**Mus musculus Cdc34 Ubiquitin-conjugating enzyme E2 R1 [Q8CFI2]**

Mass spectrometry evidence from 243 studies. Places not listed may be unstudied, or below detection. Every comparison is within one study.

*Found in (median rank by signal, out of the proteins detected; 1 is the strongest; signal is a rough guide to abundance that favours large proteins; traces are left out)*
- femur — rank 360 of 6200 (1 study)
- calvaria — rank 310 of 4600 (1 study)
- forearm bone — rank 420 of 6400 (1 study)
- pelvis — rank 460 of 6100 (1 study)
- late 1-cell embryo — rank 1100 of 5200 (2 studies, 840 to 1300)
- neural stem cells — rank 1200 of 6000 (2 studies, 570 to 1800)
- late 2-cell embryo — rank 1200 of 5200 (2 studies, 910 to 1400)
- MII oocytes — rank 1200 of 5200 (3 studies, 890 to 1600)
- morula — rank 1100 of 4300 (2 studies)
- pluripotent stem cells — rank 1400 of 7000 (1 study)
- round spermatids — rank 1400 of 6100 (2 studies, 310 to 2600)
- testis — rank 1500 of 5900 (7 studies, 1300 to 4100)
- primary myoblasts — rank 1600 of 6000 (1 study)
- NSC-34 cells — rank 1700 of 6300 (1 study)
- pancreatic cancer cells — rank 1900 of 7100 (1 study)
- muscle stem cells — rank 1900 of 6900 (1 study)
- retinal progenitor cells — rank 1600 of 4700 (1 study)
- embryo — rank 1700 of 5400 (2 studies, 1400 to 2100)
- embryonic stem cells — rank 1700 of 5000 (25 studies, middle half 1500 to 2200)
- CGR8 cells — rank 1900 of 6000 (1 study)
- somites — rank 2200 of 7500 (1 study)
- IMG microglial cells — rank 2200 of 7700 (2 studies, 870 to 3600)
- anterior presomitic mesoderm — rank 2300 of 7500 (1 study)
- head — rank 2000 of 5800 (1 study)
- activated CD4+ T cells — rank 1900 of 4600 (2 studies, 1600 to 2100)
- reticulocytes — rank 1400 of 2700 (1 study)
- gastrocnemius muscle — rank 1800 of 4100 (3 studies, 1500 to 2600)
- thymus — rank 2500 of 8000 (1 study)
- oocytes — rank 1700 of 3700 (5 studies, 470 to 3000)
- sperm — rank 1800 of 4200 (3 studies, 1600 to 2600)
- posterior presomitic mesoderm — rank 2400 of 7400 (1 study)
- bEnd.3 cells — rank 2200 of 5300 (2 studies, 1700 to 2700)
- renal proximal tubule cells — rank 1400 of 2000 (1 study)
- skeletal muscle — rank 1900 of 3700 (6 studies, 1600 to 2100)
- MIN6 cells — rank 2800 of 8300 (1 study)
- hematopoietic progenitor cells — rank 2500 of 6600 (1 study)
- full-grown oocytes — rank 2100 of 4200 (1 study)
- CLU177 cells — rank 2100 of 4100 (1 study)
- cytotoxic T cells — rank 2700 of 6400 (4 studies, 1600 to 3200)
- quadriceps muscle — rank 2200 of 4200 (2 studies, 1500 to 2900)
- tibialis anterior muscle — rank 1800 of 3000 (1 study)
- right ventricle — rank 2400 of 4900 (1 study)
- T cells — rank 2800 of 6800 (2 studies, 2400 to 3200)
- spermatocytes — rank 2900 of 7000 (1 study)
- N9 microglia — rank 2800 of 6300 (1 study)
- gastruloids — rank 2500 of 5000 (1 study)
- embryonic fibroblasts — rank 2900 of 6600 (16 studies, middle half 2100 to 3500)
- neocortex — rank 2600 of 5100 (1 study)
- CD8+ T cells — rank 3000 of 6800 (10 studies, middle half 2200 to 3200)
- cerebellum — rank 2900 of 6300 (2 studies, 2400 to 3300)
- C2C12 cells — rank 2800 of 6100 (2 studies, 2000 to 3700)
- kidney glomerulus — rank 3400 of 8800 (1 study)
- primary hepatocytes — rank 2600 of 4900 (2 studies, 2300 to 2900)
- hippocampus — rank 3000 of 6600 (4 studies, 2500 to 4500)
- hepatocytes — rank 2800 of 5800 (2 studies, 1400 to 4200)
- blood progenitor cells — rank 3400 of 8300 (1 study)
- NIH-3T3 cells — rank 3100 of 6800 (3 studies, 2600 to 3700)
- heart — rank 2600 of 4800 (9 studies, middle half 2300 to 3400)
- spermatogonia — rank 3300 of 7300 (1 study)
- ML-1 cells — rank 3200 of 7000 (1 study)
- lung adenocarcinoma cells — rank 2900 of 5500 (1 study)
- BV-2 cells — rank 3000 of 6200 (3 studies, 2900 to 3600)
- cardiac outflow tract — rank 3100 of 6200 (1 study)
- soleus muscle — rank 2700 of 4900 (4 studies, 2000 to 3200)
- left ventricle — rank 2800 of 5100 (2 studies, 2300 to 3300)
- diaphragm — rank 3100 of 6100 (1 study)
- gonadal adipose tissue — rank 3200 of 6400 (1 study)
- embryonic cerebral cortex — rank 3200 of 6200 (2 studies, 2900 to 3400)
- pancreas — rank 3500 of 7400 (2 studies, 3400 to 3600)
- Ba/F3 cells — rank 3100 of 5700 (1 study)
- Hoxb8 progenitor cells — rank 2800 of 4800 (1 study)
- B16 cells — rank 3000 of 5600 (1 study)
- muscle — rank 2400 of 3500 (1 study)
- Hepa 1-6 cells — rank 3200 of 6100 (2 studies, 2500 to 3900)
- spinal cord stem cell cultures — rank 3600 of 7700 (1 study)
- natural killer cells — rank 2800 of 4600 (1 study)
- cardiomyocytes — rank 3200 of 5800 (2 studies, 2700 to 3700)
- cortical astrocytes — rank 3400 of 6500 (1 study)
- spinal cord neural stem cells — rank 3100 of 5400 (1 study)
- C2C12 myotubes — rank 3100 of 5300 (2 studies, 1500 to 4700)
- tenocytes — rank 3400 of 6200 (1 study)
- striatum — rank 3700 of 7700 (2 studies, 2400 to 5100)
- RAW264.7 cells — rank 3100 of 5300 (3 studies, 970 to 4200)
- LM3 cells — rank 3300 of 5800 (1 study)
- small cell lung cancer cells — rank 3300 of 5700 (1 study)
- spleen — rank 3900 of 7800 (6 studies, 3000 to 5800)
- fibroblasts — rank 3900 of 7900 (1 study)
- sciatic nerve — rank 3600 of 6400 (3 studies, 2100 to 3700)
- subcutaneous white adipose tissue — rank 3500 of 6100 (3 studies, 3300 to 5100)
- CD4+ T cells — rank 3800 of 7200 (4 studies, 2600 to 4300)
- skin fibroblasts — rank 3400 of 5400 (1 study)
- lymph node T cells — rank 3800 of 7000 (1 study)
- colon — rank 4500 of 9400 (2 studies, 4100 to 4900)
- pericytes — rank 3300 of 5000 (1 study)
- cerebral cortex — rank 4100 of 7800 (2 studies, 2700 to 5500)
- colon epithelial cells — rank 3200 of 4700 (1 study)
- liver — rank 3800 of 6400 (22 studies, middle half 3300 to 4500)
- activated B cells — rank 4200 of 7800 (2 studies, 2500 to 5900)
- Th2 cells — rank 4000 of 7200 (2 studies, 3500 to 4600)
- lung fibroblasts — rank 4000 of 7100 (1 study)
- subcutaneous adipose tissue — rank 4600 of 8700 (1 study)
- bone marrow — rank 4300 of 7600 (2 studies, 3200 to 5300)
- heart left ventricle — rank 3500 of 5000 (1 study)
- visceral adipose tissue — rank 4600 of 8700 (1 study)
- cortical neurons — rank 3900 of 6000 (1 study)
- mIMCD3 cells — rank 3800 of 5400 (1 study)
- γδT17 cells — rank 4000 of 6100 (1 study)
- brown adipose tissue — rank 4400 of 7000 (2 studies, 4300 to 4500)
- mast cells — rank 4200 of 6600 (1 study)
- embryo head — rank 4600 of 7400 (1 study)
- pancreatic islets — rank 4500 of 7000 (2 studies, 3500 to 5400)
- hepatoma cells — rank 5000 of 8600 (1 study)
- microglia — rank 4500 of 7000 (3 studies, 4200 to 5300)
- bone marrow-derived macrophages — rank 4600 of 7200 (2 studies, 4400 to 4900)
- kidney — rank 5000 of 8300 (2 studies, 4000 to 6000)
- lung — rank 5300 of 9100 (3 studies, 3100 to 6600)
- thalamus — rank 5200 of 8800 (1 study)
- cultured microglia — rank 4700 of 7000 (1 study)
- B16-F10 cells — rank 5000 of 7400 (1 study)
- brain — rank 5200 of 8100 (6 studies, 390 to 6300)
- gonadal white adipocytes — rank 5200 of 7600 (1 study)

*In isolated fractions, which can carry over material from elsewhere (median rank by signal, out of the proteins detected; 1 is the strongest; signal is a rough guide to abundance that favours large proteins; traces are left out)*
- stem cells, chromatin — rank 730 of 4300 (1 study)
- bone marrow, cytoplasm — rank 1500 of 8000 (1 study)
- cerebral cortex, cytosol — rank 2300 of 8200 (1 study)
- hippocampus, cytosol — rank 2300 of 7800 (1 study)

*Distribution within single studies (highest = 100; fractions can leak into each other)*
- skeletal muscle 100, liver 56, gonadal adipose tissue 52, bone marrow 51, down to large intestine 22
- sciatic nerve 100, dorsal root ganglion 87, dorsal spinal cord 45
- fractions of neural stem cells: cytosol 100, whole 48, nucleus 7

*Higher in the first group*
- primary B cells from mouse lymph nodes, activated in culture | LPS + IL-4 stimulation vs naive | 3x (n=3)
- primary B cells from mouse lymph nodes | activated vs naive | 4.4x (n=3)
- CD19+ B cells sorted from lymph nodes of adult C57BL/6 mice | LPS and IL-4 (24 h) vs naive | 3.3x (n=3)
- B cells purified from lymph nodes of adult C57BL/6 mice | anti-CD40 (40 h) vs naive | 2.5x (n=3)
- B cells purified from lymph nodes of adult C57BL/6 mice | anti-CD40 + IL-4 (40 h) vs naive | 2.4x (n=3)
- B cells purified from lymph nodes of adult C57BL/6 mice | anti-IgM (40 h) vs naive | 5x (n=3)
- B cells purified from lymph nodes of adult C57BL/6 mice | anti-IgM + anti-CD40 (40 h) vs naive | 5.5x (n=3); this study has 2 more such comparisons
- primary CD4+ T cells from mice transduced with an empty vector | CD3/CD28 activation for 24 h vs non-stimulated, empty vector | 1.8x (n=4)
- primary CD4+ T cells from mice transduced with an empty vector | CD3/CD28 activation for 48 h vs non-stimulated, empty vector | 2x (n=4)
- CD8+ T cells from wild-type mice | CD3/CD28 stimulation for 48 h vs not stimulated, Foxk1 knockout | 2x (n=4)
- mouse embryonic fibroblasts and early iPSC colonies during reprogramming with Yamanaka factors | day 3 vs day 0 of reprogramming, CYLD-deficient | 1.9x (n=3)
- immortalized mouse embryonic fibroblasts | Lonp1 siRNA knockdown vs non-targeting siRNA, both in Clpp knockout cells | quantified only in CLPP KO + LONP1 KD (n=3)
- mouse E14Tg2a embryonic stem cells | serum/LIF steady state vs 2iL ground state | 1.5x (n=3)
- mouse E14Tg2a embryonic stem cells | 2iL to serum/LIF for 1 day vs 2iL | 1.7x (n=3)
- epiblast-like cells differentiated for 48 h from mouse J1 embryonic stem cells vs naive mouse J1 embryonic stem cells cultured in 2i/LIF | epiblast-like cells (48 h differentiation) vs naive embryonic stem cells, both wild type | 1.6x (n=3)
- mouse embryonic stem cell-derived gastruloids | 48 h vs 0 h | 2x (n=3)
- mouse embryonic stem cell-derived gastruloids | 72 h vs 0 h | 1.8x (n=3)
- mouse embryonic stem cell-derived gastruloids | 96 h vs 0 h | 2x (n=3)
- mouse embryonic stem cell-derived gastruloids | 120 h vs 0 h | 1.8x (n=3)
- immortalized mouse macrophages (wild type) | LPS (24 h) vs untreated | 1.8x (n=3)
- intestinal epithelial cells isolated from the colon of mice | wild-type Citrobacter rodentium infection vs uninfected | 1.6x (n=2)
- kidney of male mice | ischemia-reperfusion injury vs sham, both on control diet | 1.9x (n=3)
- mouse kidney medullary (KM) cells | ethanol vs untreated, in wild-type cells | quantified only in WT EtOH (n=3)
- cytoplasmic fraction of livers from 3-month-old C57BL/6 mice | hepatocyte-specific Atg7 knockout vs control | 2.9x
- liver of mice | partial hepatectomy vs control | 2.5x (n=7)
- lung tissue of mice | bleomycin-induced fibrosis at day 28 vs healthy day 0 | 1.6x (n=4)
- cultured primary mouse mast cells | IL-4 and IL-33 vs untreated | 2x (n=4)
- cultured primary mouse mast cells | IgE, IL-4 and IL-33 vs untreated | 1.8x (n=4)
- mouse NIH-3T3 fibroblasts | valinomycin vs vehicle | quantified only in Valinomycin (n=3)
- sorted male germ cells from mouse testis | round spermatids vs late diplotene spermatocytes | 2.3x (n=3)
- subcutaneous white adipose tissue of male C57BL/6J mice | cold (5 °C) vs thermoneutral (30 °C), 3 weeks | 1.7x (n=5)

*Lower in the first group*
- splenic B cells from Cd23-cre mice activated for 24 h on CD40L-expressing feeder cells with IL-4 | Eif4a1 knockout vs wild type | 2.2x (n=3)
- primary B cells from mouse lymph nodes | MYCi361 vs untreated, both activated | 2.2x (n=3)
- membrane fraction of bone marrow cells from INR leukemic mice co-cultured with bone marrow endothelial cells | Compound 27 Elovl1 inhibitor (7 days) vs vehicle | 1.5x (n=3)
- mouse embryonic fibroblasts and early iPSC colonies during reprogramming with Yamanaka factors | CYLD-deficient vs wild-type, day 3 of reprogramming | 1.8x (n=3)
- immortalized mouse embryonic fibroblasts | Clpp knockout vs control, both with non-targeting siRNA | quantified only in control (n=3)
- mouse E14 embryonic stem cells | mTOR inhibitor (12 h) vs untreated | 1.9x (n=3)
- mouse E14 embryonic stem cells | mTOR inhibitor (24 h) vs untreated | 2.1x (n=3)
- mouse E14 embryonic stem cells | mTOR inhibitor (48 h) vs untreated | 3.5x (n=3)
- mouse EPP2 pancreatic cancer cells with doxycycline-induced Cas9 | Elp3 knockout vs control, both with 50 nM rapamycin | 1.5x (n=5)
- gastrocnemius muscle of adult male mice | COX10 knockout vs wild type | 2.1x (n=3)
- neutrophils differentiated from mouse Hoxb8 cells for 4 days vs mouse Hoxb8 cell-derived progenitors, before differentiation | day 4 neutrophils vs day 0 progenitors, control cells | 1.6x (n=3)
- liver of male C57BL/6 mice | NPLC0393 vs no NPLC0393, both with CCl4 | 1.3x (n=3)
- quiescent primary lung fibroblasts from mice, grown to confluence in culture | 450 mOsm/l medium vs 350 mOsm/l control, both at 37 °C | 1.4x (n=2)
- oocyte-like cells (mini-oocytes) induced in culture from mouse embryonic stem cells vs fully grown oocytes collected from ovaries of mice | 4F mini-oocytes (day 21) vs in vivo fully grown oocytes | 6.4x (n=3)
- oocyte-like cells (mini-oocytes) induced in culture from mouse embryonic stem cells vs fully grown oocytes collected from ovaries of mice | 8F mini-oocytes (day 21) vs in vivo fully grown oocytes | 3.3x (n=3)
- primary hepatocytes isolated from liver of adult male C57BL/6NTac mice and 2D-cultured vs liver of adult male C57BL/6NTac mice | 24 h 2D culture of primary hepatocytes vs whole liver | 1.9x (n=8)
- right ventricle of mice | Pkp2 conditional knockout vs control | 1.5x (n=5)
- spleen of C57BL/6J mice | 4 weeks vs 1 week of age | 1.7x (n=10)
- spleen of C57BL/6J mice | 8 weeks vs 4 weeks of age | 1.6x (n=10)
- murine T cells | hypoxia vs normoxia, wild type | 1.5x (n=4)
- testis of 11-month-old male mice | human aromatase overexpression (AROM+) vs wild type | 2.4x (n=3)
- testes of adult mice | Mov10l1 conditional knockout vs littermate control | 5.3x (n=5)
- testis of six-week-old male C57 mice | NHWD870 (4 mg/kg, 3 weeks) vs untreated | 1.7x (n=3)

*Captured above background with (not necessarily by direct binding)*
- acyl-biotin exchange pull-downs from immortalized mouse bone marrow-derived macrophages | hydroxylamine-treated vs no-hydroxylamine control, untreated cells | 4.8x (n=3)
- acyl-biotin exchange pull-downs from immortalized mouse bone marrow-derived macrophages | hydroxylamine-treated vs no-hydroxylamine control, LPS-stimulated cells | 4.4x (n=3)

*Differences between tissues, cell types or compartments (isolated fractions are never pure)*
- Mus musculus | dorsal spinal cord vs dorsal root ganglia | 1.7x lower (n=6)
- Mus musculus | liver vs brain | 1.4x higher (n=2)
- mouse neural stem cells | nucleus vs whole cell input | 6.4x lower (n=4)
- mouse neural stem cells | nucleus vs cytosol | 14x lower (n=4)